Title: PP_0640 (ATPase AAA-type core domain-containing protein), Pseudomonas putida

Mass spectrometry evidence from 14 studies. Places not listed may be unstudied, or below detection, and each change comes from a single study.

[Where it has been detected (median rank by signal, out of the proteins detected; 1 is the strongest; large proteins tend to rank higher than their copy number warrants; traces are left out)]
cultured cells	rank 710 of 2000 (14 studies, middle half 670 to 820)

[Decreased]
0.5 g/L isoprenol vs glucose, in Pseudomonas putida KT2440 wild-type cells carrying plasmid pTE518: 2.2-fold (n=2)
1 g/L isoprenol vs glucose, in Pseudomonas putida KT2440 wild-type cells carrying plasmid pTE518: 2.6-fold (n=2)
CRISPRi PP_0751+PP_4191 vs control strain, in Pseudomonas putida KT2440 CRISPRi strains engineered for isoprenol production: 1.7-fold (n=3)
CRISPRi PP_0814+PP_0815+PP_1506 vs control strain, in Pseudomonas putida KT2440 CRISPRi strains engineered for isoprenol production: 2-fold (n=3)